# Aedes aegypti 5572374 (Uncharacterized protein) [A0A1S4FNP6]

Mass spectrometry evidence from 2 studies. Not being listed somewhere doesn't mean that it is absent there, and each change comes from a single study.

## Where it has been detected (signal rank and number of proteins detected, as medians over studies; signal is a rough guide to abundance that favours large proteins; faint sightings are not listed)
larva | #430 of 860 (1 study)
embryo (Aedes aegypti with Wolbachia pipientis) | #560 of 1000 (1 study)

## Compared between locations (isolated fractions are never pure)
early embryo vs testis [Aedes aegypti]: quantified only in embryo (n=3)